**Ixodes ricinus A0A6B0VEP9 Putative saposin**

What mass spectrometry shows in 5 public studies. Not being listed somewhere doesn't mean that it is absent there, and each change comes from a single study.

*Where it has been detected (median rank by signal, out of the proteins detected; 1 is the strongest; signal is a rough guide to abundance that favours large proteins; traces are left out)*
eggs — #45 of 210 (1 study)
midgut — #270 of 430 (1 study)

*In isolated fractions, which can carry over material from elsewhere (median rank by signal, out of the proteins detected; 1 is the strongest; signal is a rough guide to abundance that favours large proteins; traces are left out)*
hemolymph plasma, blood plasma — #86 of 310 (1 study)

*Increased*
4 days after detachment vs unfed — midgut of adult female Ixodes ricinus ticks — 11× (n=3)
6 days after detachment vs unfed — midgut of adult female Ixodes ricinus ticks — 8.3× (n=3)
11 days after detachment vs unfed — midgut of adult female Ixodes ricinus ticks — 4.2× (n=3)
blood feeding vs serum feeding — midgut of Ixodes ricinus nymphs — 3.8× (n=3)